Candida albicans Cell surface mannoprotein MP65 (MP65)

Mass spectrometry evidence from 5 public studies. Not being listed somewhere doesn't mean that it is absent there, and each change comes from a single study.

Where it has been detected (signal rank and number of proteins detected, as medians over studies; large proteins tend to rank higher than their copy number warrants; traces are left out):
* cultured cells | rank 1200 of 3600 (3 studies, 320 to 1600)
* bone marrow-derived macrophages (Mus musculus with Candida albicans) | rank 2700 of 9300 (1 study)

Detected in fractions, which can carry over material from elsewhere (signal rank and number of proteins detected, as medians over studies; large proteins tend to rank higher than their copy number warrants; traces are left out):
* biofilm, extracellular vesicles | rank 43 of 400 (1 study)

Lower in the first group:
* Candida albicans SC5314 cells; Spider medium vs YNB minimal medium: 6.3x (n=4)